## Pleurotus ostreatus PLEOSDRAFT_1090255 (MARVEL domain-containing protein)

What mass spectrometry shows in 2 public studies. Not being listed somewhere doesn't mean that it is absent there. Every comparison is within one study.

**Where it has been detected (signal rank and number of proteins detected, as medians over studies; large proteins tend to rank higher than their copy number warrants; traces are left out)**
* cultured cells | no. 550 of 3500 (2 studies, 300 to 790)

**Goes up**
* 70% glucose/30% xylose vs glucose only as carbon source — Pleurotus ostreatus mycelium grown in submerged culture — 2.5× (n=2)

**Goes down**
* xylose only vs glucose only as carbon source — Pleurotus ostreatus mycelium grown in submerged culture — 3.1× (n=2)